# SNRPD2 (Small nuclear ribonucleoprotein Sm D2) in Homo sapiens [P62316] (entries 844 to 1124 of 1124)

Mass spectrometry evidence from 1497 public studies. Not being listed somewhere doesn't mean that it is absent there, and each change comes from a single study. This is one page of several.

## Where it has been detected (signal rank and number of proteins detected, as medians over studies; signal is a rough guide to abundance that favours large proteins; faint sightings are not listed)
  bronchoalveolar lavage fluid: rank 2700 of 4600 (1 study)
  HFF cells infected with parasites (Toxoplasma gondii with Homo sapiens): rank 2800 of 4000 (1 study)

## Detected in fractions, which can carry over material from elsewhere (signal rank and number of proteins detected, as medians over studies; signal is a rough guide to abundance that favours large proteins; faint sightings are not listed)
  HEK293F cells, nucleus: rank 45 of 5100 (1 study)
  HEK293 cells, exported nanoparticle-condensate complexes: rank 40 of 2500 (1 study)
  U2OS cells, chromatin: rank 87 of 4400 (2 studies, 84 to 90)
  foreskin fibroblasts, nucleus: rank 91 of 4500 (1 study)
  KBM-7 cells, chromatin: rank 81 of 3200 (1 study)
  U-87 MG cells, histones: rank 30 of 320 (1 study)
  HEK293 cells, chromatin: rank 120 of 4500 (1 study)
  MDA-MB-231 cells, nucleus: rank 120 of 4600 (1 study)
  U2OS cells, nucleus: rank 88 of 2300 (2 studies, 73 to 100)
  HEK293 cells, extracellular vesicles: rank 52 of 770 (1 study)
  HEK293 cells, Sarkosyl-soluble fraction: rank 110 of 3300 (1 study)
  HAP1 cells, nucleus: rank 100 of 2400 (1 study)
  U2OS cells, microtubule-enriched residue: rank 120 of 2800 (1 study)
  REH cells, nucleus: rank 98 of 1400 (1 study)
  HD-MB03 cells, nucleus: rank 120 of 2200 (1 study)
  BLaER1 cells, chromatin: rank 190 of 4800 (1 study)
  IMR-90 cells, insoluble fraction: rank 250 of 7300 (1 study)
  coronary artery endothelial cells, nucleus: rank 100 of 1200 (1 study)
  HCT116 cells, nucleus: rank 180 of 3500 (3 studies, 62 to 640)
  HEK293 cells, nucleus: rank 110 of 1200 (1 study)
  kidney organoids, cellular fraction: rank 200 of 4100 (1 study)
  myeloma plasma cells, cell surface: rank 140 of 2000 (1 study)
  LoVo cells, culture medium: rank 150 of 2100 (1 study)
  COLO 205 cells, culture medium: rank 160 of 2200 (1 study)
  HCT116 cells, cytoplasm: rank 200 of 3200 (1 study)
  neuroblastoma tumoroids, culture medium: rank 120 of 1200 (1 study)
  IMR-90 cells, soluble fraction: rank 310 of 7100 (1 study)
  Jurkat cells, nucleus: rank 160 of 1900 (1 study)
  HEK293F cells, cytoplasm: rank 280 of 5700 (1 study)
  Caco-2 cells, culture medium: rank 180 of 2200 (1 study)
  RPE1 cells, chromatin: rank 260 of 4600 (1 study)
  SU-DHL-5 cells, chromatin: rank 230 of 3400 (1 study)
  HL-60 cells, nucleus: rank 160 of 1600 (2 studies, 84 to 230)
  frontal cortex, sarkosyl-insoluble fraction: rank 190 of 2100 (1 study)
  A549 cells, nucleus: rank 160 of 1500 (1 study)
  MCF7 cells, cytosol: rank 120 of 810 (1 study)
  engineered vascular tissue, soluble extract: rank 380 of 8100 (1 study)
  Expi293F cells, ribosomes: rank 90 of 410 (1 study)
  HEK293 cells, nucleoplasm: rank 270 of 3700 (2 studies, 79 to 470)
  AC16 cells, extracellular vesicles: rank 200 of 2000 (1 study)
  spinal microtissues, culture medium: rank 130 of 830 (1 study)
  Huh7 cells, polysomes: rank 150 of 990 (1 study)
  engineered vascular tissue, ECM-enriched extract (guanidine): rank 420 of 7800 (1 study)
  Huh7 cells, polysomes (Homo sapiens with Poliovirus): rank 150 of 990 (1 study)
  NGP cells, plasma membrane: rank 360 of 5500 (1 study)
  apoptotic bodies, extracellular vesicles: rank 240 of 2200 (1 study)
  Huh7 cells, polysomes (Homo sapiens with Dengue virus): rank 150 of 880 (1 study)
  THP-1 cells, culture medium: rank 230 of 2000 (1 study)
  kidney organoids, extracellular matrix: rank 310 of 3500 (1 study)
  tumoroids, culture medium: rank 150 of 760 (1 study)
  Huh7 cells, polysomes (Homo sapiens with Zika virus): rank 170 of 960 (1 study)
  HT-29 cells, culture medium: rank 250 of 2200 (1 study)
  SW480 cells, culture medium: rank 340 of 3700 (2 studies, 150 to 540)
  HEK293 cells, mitochondria: rank 480 of 7000 (2 studies, 190 to 780)
  pancreatic ductal adenocarcinoma cells, secretome: rank 320 of 3100 (1 study)
  liver, mitochondria: rank 130 of 480 (1 study)
  mammary epithelial cells, ribosomes: rank 180 of 880 (1 study)
  OE21 cells, culture medium: rank 210 of 1200 (1 study)
  HCT116 cells, culture medium: rank 300 of 2400 (2 studies, 140 to 470)
  KG-1a cells, SMA-resistant membranes: rank 320 of 2700 (1 study)
  MIA PaCa-2 cells, membranes: rank 320 of 2300 (1 study)
  induced pluripotent stem cells, culture medium: rank 270 of 1600 (1 study)
  HaCaT cells, culture medium: rank 250 of 1300 (1 study)
  16HBE14o- cells, microvesicles: rank 420 of 3800 (1 study)
  fibroblasts, nucleus: rank 560 of 6600 (1 study)
  MDA-MB-231 cells, cytosol: rank 460 of 4200 (1 study)
  A549 cells, early endosomes (Homo sapiens with Influenza A virus): rank 610 of 7400 (1 study)
  angular gyrus, sarkosyl-insoluble fraction: rank 450 of 4000 (1 study)
  pancreatic cancer cell lines, cell surface: rank 430 of 3600 (1 study)
  RPE1 cells, DNA-protein cross-links: rank 340 of 2200 (1 study)
  fetal cortex cerebroids, soluble ECM fraction: rank 390 of 2800 (1 study)
  brain microvascular endothelial cells, extracellular vesicles: rank 390 of 2900 (1 study)
  breast cancer bone metastatic cells, Dact1 condensates: rank 240 of 1100 (1 study)
  Jurkat cells, extracellular vesicles: rank 470 of 4100 (2 studies, 100 to 840)
  LS1034 cells, culture medium: rank 560 of 5700 (1 study)
  KM12L4a cells, culture medium: rank 390 of 2700 (1 study)
  fibroblasts, nucleus (Homo sapiens with Murine respirovirus): rank 610 of 6600 (1 study)
  MCF-7 cells, extracellular vesicles: rank 370 of 2400 (2 studies, 290 to 440)
  ASC52telo cells, extracellular vesicles: rank 460 of 3700 (1 study)
  16HBE14o- cells, extracellular vesicles: rank 220 of 830 (1 study)
  COLO 205 cells, extracellular vesicles: rank 350 of 2100 (1 study)
  MEG-01 cells, secretome: rank 370 of 2300 (1 study)
  LoVo cells, extracellular vesicles: rank 340 of 2000 (1 study)
  HCT116 cells, mitochondria: rank 400 of 2700 (1 study)
  colorectal cancer cell lines, culture medium: rank 500 of 4100 (1 study)
  HEK293 cells, cytosol: rank 370 of 2200 (2 studies, 200 to 540)
  RPMI 8226 cells, cell surface: rank 430 of 2900 (2 studies, 380 to 480)
  A549 cells, late endosomes (Homo sapiens with Influenza A virus): rank 690 of 7200 (1 study)
  C-33 A cells, cytoplasm: rank 390 of 2300 (1 study)
  pancreatic cancer cell lines, culture medium: rank 530 of 4100 (1 study)
  MDA-MB-231 cells, culture medium: rank 310 of 1400 (2 studies, 74 to 540)
  Huh7 cells, cytoplasm: rank 640 of 5700 (1 study)
  MHCCLM3 cells, extracellular vesicles: rank 330 of 1500 (1 study)
  SK-OV-3 cells, extracellular vesicles: rank 300 of 1200 (1 study)
  KE-37 cells, centrosomes: rank 490 of 3000 (1 study)
  fetal cortex cerebroids, cellular CHAPS-soluble fraction: rank 480 of 2700 (1 study)
  HEK293 cells, culture medium: rank 470 of 2500 (1 study)
  HT-29 cells, extracellular vesicles: rank 450 of 2300 (1 study)
  lung cancer cell lines, culture medium: rank 610 of 4100 (1 study)
  HCT116 cells, extracellular vesicles: rank 410 of 1800 (1 study)
  HEK293F cells, cytosol: rank 510 of 2900 (1 study)
  naive pluripotent stem cells, chromatin: rank 720 of 5600 (1 study)
  keratinocytes, integrin adhesion complexes: rank 370 of 1500 (1 study)
  BV-173 cells, cell surface: rank 490 of 2500 (1 study)
  umbilical vein endothelial cells, mitochondria (Homo sapiens with Acinetobacter baumannii): rank 490 of 2600 (1 study)
  brain microvascular endothelial cells, culture medium: rank 410 of 1700 (1 study)
  3D bone model, culture medium: rank 470 of 2300 (1 study)
  H1299 cells, nuclear inclusions: rank 580 of 3300 (1 study)
  U937 cells, culture medium: rank 460 of 2100 (1 study)
  MIA PaCa-2 cells, culture medium: rank 520 of 2600 (2 studies, 510 to 520)
  K562 cells, NP-40-soluble fraction: rank 760 of 5400 (1 study)
  pancreatic cancer cell lines, nucleus: rank 570 of 2800 (1 study)
  MDA-MB-231 cells, extracellular vesicles: rank 450 of 1800 (1 study)
  MDA-MB-468 cells, culture medium: rank 530 of 2400 (1 study)
  glioblastoma cells, culture medium: rank 520 of 2400 (1 study)
  HEK293 cells, soluble fraction: rank 710 of 4300 (1 study)
  HS-5 cells, culture medium: rank 470 of 1900 (1 study)
  SH-SY5Y cells, extracellular neuromelanin-like granules: rank 470 of 1900 (1 study)
  foreskin fibroblasts, cytoplasm: rank 850 of 5900 (1 study)
  HL-60 cells, SMA-resistant membranes: rank 410 of 1400 (1 study)
  Expi293F cells, extracellular vesicles: rank 600 of 2900 (1 study)
  iPSC-derived cardiac fibroblast matrix, decellularized extracellular matrix: rank 850 of 5700 (1 study)
  HEK293T cells, extracellular vesicles: rank 520 of 2100 (3 studies, 500 to 560)
  HEK293T cells, culture medium: rank 450 of 1600 (1 study)
  vascular smooth muscle cells, extracellular vesicles: rank 710 of 3900 (1 study)
  SEM cells, cell surface: rank 560 of 2400 (1 study)
  MM.1S cells, cell surface: rank 620 of 2900 (1 study)
  AMO-1 cells, cell surface: rank 590 of 2600 (3 studies, 330 to 670)
  MDA-MB-231 cells, membranes: rank 760 of 4300 (1 study)
  PLB-985 cells, extracellular vesicles: rank 450 of 1500 (1 study)
  HIPEC cells, extracellular vesicles (Homo sapiens with Human betaherpesvirus 5): rank 560 of 2300 (1 study)
  RS4;11 cells, cell surface: rank 600 of 2600 (1 study)
  AGS cells, extracellular vesicles (Homo sapiens with Helicobacter pylori): rank 460 of 1600 (1 study)
  Man-13 embryonic stem cells, culture medium: rank 560 of 2300 (1 study)
  HEK293F cells, sucrose cushion pellet: rank 530 of 2000 (1 study)
  metastatic melanoma tissue, extracellular vesicles: rank 940 of 6000 (1 study)
  HEK293T cells, FUS droplets: rank 600 of 2400 (1 study)
  cancer-associated fibroblasts, culture medium: rank 790 of 4100 (1 study)
  cerebral cortex, microvessels: rank 970 of 6100 (1 study)
  16HBE14o- cells, microvesicles (Homo sapiens with Mycobacteroides abscessus): rank 840 of 4500 (1 study)
  induced pluripotent stem cells, mitochondria-enriched membranes: rank 720 of 3300 (1 study)
  HEK293F cells, microsomes: rank 760 of 3500 (1 study)
  HCT116 cells, membranes: rank 730 of 3100 (2 studies, 560 to 900)
  ARH-77 cells, cell surface: rank 660 of 2500 (1 study)
  virions (Zaire ebolavirus with Homo sapiens): rank 760 of 3300 (1 study)
  NLF cells, plasma membrane: rank 880 of 4300 (1 study)
  dental pulp stem cells, culture medium: rank 640 of 2300 (1 study)
  HNSCC cell lines, culture medium: rank 740 of 3000 (1 study)
  SUP-B15 cells, cell surface: rank 660 of 2300 (1 study)
  L363 cells, cell surface: rank 750 of 3000 (1 study)
  EBV B lymphoblastoid cells, cell surface: rank 720 of 2700 (1 study)
  HUVEC, culture medium: rank 820 of 3100 (1 study)
  MOLM-14 cells, extracellular vesicles: rank 790 of 2800 (1 study)
  Huh7 cells, nucleus: rank 980 of 4200 (1 study)
  rhabdomyosarcoma cells, membranes: rank 1000 of 4500 (1 study)
  BEAS-2B cells, cytoplasm: rank 940 of 3800 (1 study)
  glioblastoma cells, mitochondria-associated membranes: rank 1300 of 7500 (1 study)
  neuroblastoma xenograft, plasma membrane: rank 1100 of 4500 (1 study)
  retina, RIPA buffer extract: rank 1100 of 4600 (1 study)
  Kelly cells, plasma membrane: rank 970 of 3400 (1 study)
  PC-3 cells, membranes: rank 1200 of 4600 (1 study)
  HEK293T cells, microsomes: rank 1400 of 6400 (1 study)
  retina, lysis buffer extract: rank 1100 of 4400 (1 study)
  IMR-5 cells, plasma membrane: rank 1200 of 4500 (1 study)
  SK-N-BE(2)-C cells, plasma membrane: rank 1300 of 4900 (1 study)
  NBL-S cells, plasma membrane: rank 1300 of 4800 (1 study)

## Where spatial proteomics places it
  nucleus: U2OS cells, NCI-H2009 cells, HEK293 cells, SGBS adipocytes, SGBS preadipocytes, THP-1 cells, iNeurons, HCT116 cells, CFBE41o- cells

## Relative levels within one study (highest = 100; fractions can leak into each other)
  hCMEC/D3 cells crude membranes 100, HBMEC/ciB cells crude membranes 80, HBMEC/ciB cells plasma membrane 51, hCMEC/D3 cells plasma membrane 50
  neural progenitor cells 100, induced pluripotent stem cells 75, cortical neurons 32
  BV-173 cells cell surface 100, SEM cells cell surface 91, RS4;11 cells cell surface 82, SUP-B15 cells cell surface 63, down to BEL-1 cells cell surface 37
  KYSE-270 cells 100, COR-L24 cells 62, SU.86.86 cells 51, TT cells 39
  induced pluripotent stem cells 100, HUVEC 36, iPSC-derived endothelial cells 32
  fractions of trophectoderm stem cells: whole 100, nanovesicles 33
  stromal vascular fraction 100, white adipose tissue 55, adipocytes 46
  PANC-1 cells 100, AsPC-1 cells 86, HPAC cells 76, SW1990 cells 70, down to MIA PaCa-2 cells 53
  astrocytes membranes 100, GIN28 cells membranes 60, GIN8 cells membranes 40, GIN31 cells membranes 35
  PANC-1 cells 100, PANC-1 and stellate cell co-culture 88, pancreatic stellate cells 29
  fractions of neural stem cells: nucleus 100, whole 51, cytosol 43
  fractions of HEK293T cells: microsomes 100, whole 61, REEP5-positive ER membrane vesicles 35
  fractions of HEK293T cells: microsomes 100, whole 47, SEC61b-positive ER membrane vesicles 24
  fractions of MDA-MB-231 cells: small extracellular vesicles 100, large extracellular vesicles 90, blebbisomes 72, motile vesicles 34

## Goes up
  human A549 lung carcinoma cells (lysate); actinomycin D + nutlin-3a vs untreated: 4.6x (n=3)
  angular gyrus of human brain, sarkosyl-insoluble fraction; Alzheimer's disease vs age-matched controls: 1.5x (n=44)
  large extracellular vesicles isolated from blood plasma of healthy adults; 7 days storage vs immediate processing, citrate tube: quantified only in Citrate 7 d (n=3)
  sarkosyl-insoluble protein fraction from postmortem human brain; Alzheimer's disease vs control: 10x (n=10)
  surgically resected breast tissue from patients with triple-negative breast cancer; triple-negative breast tumor vs matched adjacent non-tumor tissue: 1.7x (n=9)
  detergent-insoluble fraction of dorsolateral prefrontal cortex from human post-mortem brain; Alzheimer's disease vs healthy control: 2.7x (n=12)
  human induced pluripotent stem cells 201B7 vs human dermal fibroblasts HDF1388 in culture; iPSC 201B7 vs parental dermal fibroblasts: 2.1x (n=3)
  small extracellular vesicles from the supernatant of human iPSC-derived astrocytes; JC polyomavirus infection (day 14) vs mock infection: 3.2x (n=4)
  small extracellular vesicles from the supernatant of human iPSC-derived astrocytes; JC polyomavirus infection (day 21) vs mock infection: 10x (n=4)
  small extracellular vesicles from the supernatant of human iPSC-derived astrocytes; JC polyomavirus infection (day 28) vs mock infection: 6.4x (n=4)
  human NGN3-inducible iPSC-derived neurons (NGN3m line) differentiated in culture; day 5 vs day 0 of doxycycline-induced NGN3 differentiation: 1.5x (n=3)
  liver tissue from patients with hepatocellular carcinoma; hepatocellular carcinoma tumor vs adjacent non-tumor tissue: 1.5x (n=124)
  formalin-fixed paraffin-embedded liver tissue from patients with hepatocellular carcinoma; lymphocyte-rich hepatocellular carcinoma vs adjacent normal tissue: 1.5x (n=13)
  RIPA-soluble protein fraction of human liver tissue; severe alcohol-related hepatitis vs healthy liver: 1.6x (n=11)
  human LM3 hepatocellular carcinoma cells; MALAT1 knockdown vs negative control: 1.7x (n=3)
  early-stage non-small cell lung cancer tumours; large cell neuroendocrine carcinoma vs adenocarcinoma: 1.3x (n=10)
  human MD55A3 melanoma cells; IFNγ (250 U/ml, 48 h) vs untreated: 2.5x (n=2)
  WHO grade I meningioma tumour tissue from patients; formalin-fixed paraffin-embedded vs fresh frozen preservation: 2x (n=8)
  extracellular vesicles secreted by human MOLM-14 acute myeloid leukemia cells; 100 nM crenolanib vs DMSO control: 1.4x (n=3)
  extracellular vesicles secreted by human MOLM-14 acute myeloid leukemia cells; 10 nM crenolanib plus 50 nM HPI-1 vs DMSO control: 1.4x (n=3)
  formalin-fixed paraffin-embedded pancreas tissue from people; acinar cell carcinoma vs normal: 2.2x (n=9)
  formalin-fixed paraffin-embedded pancreas tissue from people; pancreatoblastoma vs normal: 2.8x (n=9)
  formalin-fixed paraffin-embedded soft tissue sarcoma tumours from patients; synovial sarcoma vs undifferentiated pleomorphic sarcoma: 1.7x (n=8)
  human SW620 colorectal cancer cells; oxaliplatin vs untreated, both with scramble siRNA: 2.1x (n=3)
  human SW620 colorectal cancer cells; oxaliplatin vs untreated, both with OGT knockdown: 1.7x (n=3)
  chromatin fraction of human U2OS cells; H2O2 (60 min) vs untreated: 1.6x (n=4)

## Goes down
  cortical neurons differentiated from human induced pluripotent stem cells vs neural progenitor cells differentiated from human induced pluripotent stem cells; neurons vs neural progenitor cells: 2.8x (n=6)
  human HEK293T cells; MG132 vs DMSO in complete medium: 1.6x (n=4)
  human induced pluripotent stem cells undergoing hepatogenic differentiation; day 12 of hepatogenic differentiation vs day 0 undifferentiated: 2.3x (n=4)
  human induced pluripotent stem cells undergoing hepatogenic differentiation; day 12 of HC3X differentiation vs day 0 undifferentiated: 2.9x (n=4)
  human induced pluripotent stem cells undergoing hepatogenic differentiation; day 20 of HC3X differentiation vs day 0 undifferentiated: 2.9x (n=4)
  human hTERT RPE-1 retinal pigment epithelial cells; ionizing radiation-induced senescence vs proliferating cells: 1.9x (n=4)
  NP-40-soluble fraction of human IMR90 lung fibroblasts; replicative senescent vs proliferative: 1.6x (n=4)
  human hiPSC-derived Ngn2-induced neurons vs human hiPSCs; Ngn2-induced neurons (18 days) vs hiPSCs: 2.2x (n=2)
  human iPSC-derived NGN2-induced glial-free excitatory neurons (igNeurons) differentiated from iPSCs; 9 days of differentiation vs undifferentiated iPSCs: 1.6x (n=3)
  human iPSC-derived NGN2-induced glial-free excitatory neurons (igNeurons) differentiated from iPSCs; day 15 vs day 9 of differentiation: 1.6x (n=3)
  human iPSC-derived NGN2-induced glial-free excitatory neurons (igNeurons) differentiated from iPSCs; day 40 neurons vs undifferentiated iPSCs: 4.2x (n=3)
  human iPSC-derived cells carrying doxycycline-inducible NGN2, cultured feeder-free; day 7 of neuronal induction vs undifferentiated iPSCs: 1.7x (n=3)
  human iPSC-derived cells carrying doxycycline-inducible NGN2, cultured feeder-free; day 14 of neuronal induction vs undifferentiated iPSCs: 1.9x (n=3)
  human iPSC-derived cardiomyocytes; day 60 vs day 5 of maturation, cTnC D65A mutant: 1.9x (n=3)
  human iPSC-derived endothelial cells vs human induced pluripotent stem cells; iPSC-derived endothelial cells (day 21) vs undifferentiated iPSCs: 2.9x (n=3)
  human Ff-I01 iPSCs differentiated into hepatocyte-like cells in 2D culture; day 21 of differentiation vs day 0 iPSCs: 1.7x (n=3)
  lysosomes isolated by Lyso-IP from human K562 CRISPRi cells (total lysosomal extract); MYLIP knockdown vs non-targeting control: 1.4x (n=3)
  lysosomes isolated by Lyso-IP from human K562 CRISPRi cells (total lysosomal extract); ATP6V1E1 knockdown vs non-targeting control: 1.6x (n=3)
  kidney organoids differentiated from human induced pluripotent stem cells; day 34 vs day 22 of differentiation: 1.6x (n=3)
  human KM-12 colorectal cancer cells; 100 nM CG-428 (2 h) vs DMSO: 1.6x (n=3)
  human LUHMES cells differentiated towards neurons in culture; day 15 of differentiation vs day 0, wild type: 1.6x (n=3)
  human MDA-MB-231 breast cancer cells; palbociclib (7 days) vs DMSO, in serum-containing medium: 1.7x (n=2)
  human MDA-MB-231 breast cancer cells; palbociclib (7 days) vs DMSO, serum-free medium for the last 24 h: 1.5x (n=3)
  human NCI-H510 small cell lung cancer cells with doxycycline-inducible ONECUT2; ONECUT2 induction with doxycycline vs uninduced: 1.5x (n=4)
  human OV231 ovarian cancer cells; wheldone (1 µM, 24 h) vs DMSO: 1.7x (n=3)
  human OVCAR3 ovarian cancer cells; wheldone (1 µM, 24 h) vs DMSO: 1.7x (n=3)
  human PC3 prostate cancer cells vs human RWPE-1 benign prostate epithelial cells; PC3 prostate cancer cells vs benign RWPE-1 cells, both in MEM: 1.5x (n=3)
  human ReNcell neural stem cells differentiated into neurons; day 8 vs day 0 of neuronal induction, 2D culture: 1.4x (n=2)
  human RPE1 cells arrested in G1 with palbociclib; palbociclib alone (enlarged) vs palbociclib plus Torin1 for 6 days: 1.3x (n=3)
  formalin-fixed paraffin-embedded testis biopsies from men with azoospermia; Sertoli cell only syndrome vs obstructive azoospermia with normal spermatogenesis: 2.3x (n=9)

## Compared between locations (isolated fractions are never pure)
  Homo sapiens; primary adipocytes vs stromal vascular fraction: 2.2x lower (n=7)
  extracellular vesicles isolated by density gradient from postmortem brain tissue of individuals with Alzheimer's disease; density fraction 7 (mitochondria-enriched EVs) vs fraction 4 (endo-lysosomal-enriched EVs): 2.7x lower (n=8)
  Homo sapiens; cancer-associated fibroblasts vs cancer cell lines: 1.8x lower (n=3)
  Homo sapiens CD4+ T cells; nucleus vs cytosol, resting cells: 3.6x higher (n=3)
  cortical brain tissue of healthy adult humans; isolated cerebral vessels vs bulk cortical tissue: 3.4x higher (n=4)
  Homo sapiens cultured cells; nucleus vs cytoplasm in mock-infected cells: 57x higher (n=4)
  Homo sapiens; embryonic stem cells vs foreskin fibroblasts: 1.6x higher (n=3)
  Homo sapiens; foreskin fibroblasts vs H9 embryonic stem cells: 1.3x lower (n=3)
  Homo sapiens; foreskin fibroblasts vs HS980 embryonic stem cells: 1.6x lower (n=3)
  Homo sapiens foreskin fibroblasts; nuclear vs cytoplasmic fraction, mock-infected: 12x higher (n=3)
  Homo sapiens hCMEC/D3 cells; plasma membrane vs crude membrane in hCMEC/D3 cells: 2.1x lower (n=3)
  Homo sapiens HEK293 cells; plasma membrane vs whole cell lysate: 18x lower (n=3)
  Homo sapiens HEK293F cells; nuclear fraction vs cytoplasmic fraction: 7.3x higher (n=4)
  human HEK293T cells expressing cleavable epitope-tagged SEC61b; microsomes vs cell lysate: 2.1x higher (n=3)
  Homo sapiens; HUVECs vs iPSCs: 2.7x lower (n=3)
  Homo sapiens iPSC-derived cortical neurons; neurites vs somata, wild-type ZNF804A: 2.1x lower (n=5)
  extracellular vesicles from human MDA-MB-231 breast cancer cells; MoVes vs small EVs: 2.9x lower (n=3)
  human neural stem cells; nucleus vs whole cell input: 2x higher (n=4)
  human neural stem cells; nucleus vs cytosol: 2.3x higher (n=4)
  Homo sapiens; stroma vs tumor epithelium: 2.3x lower (n=15)
  Homo sapiens; PC3 vs 22RV1 cells, both vehicle controls in full medium: 3x lower (n=2)
  Homo sapiens; RKO cells vs iPSCs: 1.3x higher (n=3)
  human SW480 colorectal cancer cells; small extracellular vesicles vs cell lysate: 25x lower (n=3)
  human SW480 colorectal cancer cells; large extracellular vesicles vs cell lysate: 10x lower (n=3)
  human SW480 colorectal cancer cells; small membrane-bound remnants vs cell lysate: 5.2x lower (n=3)
  human SW620 colorectal cancer cells; large extracellular vesicles vs cell lysate: 38x lower (n=3)
  human SW620 colorectal cancer cells; small membrane-bound remnants vs cell lysate: 6.1x lower (n=3)
  Homo sapiens trophectoderm stem cells; extruded nanovesicles vs whole cell lysate: 3.3x lower (n=5)
  Homo sapiens trophectoderm stem cells; extracellular vesicles vs whole cell lysate: 7.1x lower (n=6)
  Homo sapiens; whole adipose tissue vs stromal vascular fraction: 1.7x lower (n=7)

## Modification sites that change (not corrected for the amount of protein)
  S105 phosphorylation (P62316): human BT-474 cells; 10% serum (10 min) vs untreated: 4.5x lower (n=4)
  S105 phosphorylation (P62316): human cardiac myocytes (HCM) in culture; 10% serum (10 min) vs untreated: 1.6x lower (n=4)
  S2 phosphorylation (P62316): human BL-2 Burkitt lymphoma cells; 30 min anti-IgM stimulation vs unstimulated, both with DMSO solvent: 1.4x higher (n=2)
  S2 phosphorylation (P62316): human MM.1S multiple myeloma cells; 18 nM carfilzomib (24 h) vs DMSO: 7.3x higher (n=3)
  S2 phosphorylation (P62316): human OVCAR5 ovarian cancer cells; cisplatin for 24 h vs untreated, V5 control cells: 1.7x lower (n=4)
  S2 phosphorylation (P62316): human OVCAR5 ovarian cancer cells; cisplatin for 24 h vs untreated, V5-CT45 cells: 2.4x lower (n=4)
  S2 phosphorylation (P62316): human PANC-1 pancreatic carcinoma cells; vvDD-IL2 vaccinia virus infection vs mock: 1.7x higher (n=4)
  S2 phosphorylation (P62316): human retinal pigment epithelial cells; USP7 inhibitor (2 h) vs untreated: 1.3x higher (n=3)
  S2 phosphorylation (P62316): human retinal pigment epithelial cells; USP7 inhibitor (4 h) vs untreated: 1.7x higher (n=2)
  S2 phosphorylation (P62316): human retinal pigment epithelial cells; okadaic acid vs untreated: 6.1x higher (n=3)
  S9 phosphorylation (P62316): human DLD-1 cells; 10% serum (10 min) vs untreated: 2.2x lower (n=4)
  T12 phosphorylation (P62316): human MIA PaCa-2 pancreatic cancer cells; MRTX1257 (24 h) vs DMSO: 1.4x higher (n=4)